== Compounds identified in dried onion powder (Allium cepa) by untargeted LC-MS/MS ==

Commercial onion powder, made from dehydrated onion bulb, was analysed by untargeted liquid chromatography–tandem mass spectrometry in a food survey. Names were assigned by spectral library matching and cover only a small part of the metabolome.

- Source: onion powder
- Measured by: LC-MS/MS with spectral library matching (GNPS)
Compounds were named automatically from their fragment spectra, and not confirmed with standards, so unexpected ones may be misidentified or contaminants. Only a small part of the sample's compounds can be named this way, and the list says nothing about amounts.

1-beta-D-Glucopyranosyl-tryptophan; Arginine; Feruloyltyramine; N-Feruloyl-3-methoxytyramine; Phenylalanine; Tetrahydroharman-3-carboxylic acid; Tryptophan.

Feruloyltyramine and N-feruloyl-3-methoxytyramine are hydroxycinnamic acid amides of tyramine-type amines, compounds that have been reported in Allium species. Tryptophan-derived compounds, including a glucosyl-tryptophan and a tetrahydro-β-carboline, also appear.